## PAK3, Serine/threonine-protein kinase PAK 3, Macaca mulatta

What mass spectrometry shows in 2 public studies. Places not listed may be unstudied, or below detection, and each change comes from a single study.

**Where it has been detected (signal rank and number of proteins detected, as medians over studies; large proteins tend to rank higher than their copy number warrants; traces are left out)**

hypothalamus; rank 1200 of 6100 (1 study)
superior temporal gyrus; rank 1200 of 6000 (1 study)
hippocampus; rank 1300 of 5800 (1 study)
frontal pole; rank 1500 of 6000 (1 study)
entorhinal cortex; rank 820 of 1300 (1 study)